## HexCer with a 16:0 acyl chain

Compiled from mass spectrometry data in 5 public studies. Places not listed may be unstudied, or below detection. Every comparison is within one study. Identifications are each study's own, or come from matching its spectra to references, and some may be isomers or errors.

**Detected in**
• blood plasma (Homo sapiens) | 1 study
• umbilical cord blood plasma (Homo sapiens) | 1 study
• epididymal adipose tissue (Mus musculus) | 1 study
• cerebral cortex (Mus musculus) | 1 study
• liver (Mus musculus) | 1 study
• skeletal muscle (Mus musculus) | 1 study
• entorhinal cortex (Mus musculus) | 1 study
• primary visual cortex (Mus musculus) | 1 study